BP1123 (Membrane protein), Bordetella pertussis

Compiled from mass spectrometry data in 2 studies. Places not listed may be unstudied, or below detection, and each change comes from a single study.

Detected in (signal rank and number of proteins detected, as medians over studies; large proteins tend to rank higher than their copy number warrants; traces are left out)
• cultured cells; rank 650 of 2300 (1 study)

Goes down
• hfq deletion vs wild type, both in iron-replete medium — Bordetella pertussis Tohama I cultured in Steiner-Scholte medium — quantified only in WT iron-replete (n=4)
• iron-depleted vs iron-replete medium, wild type — Bordetella pertussis Tohama I cultured in Steiner-Scholte medium — quantified only in WT iron-replete (n=4)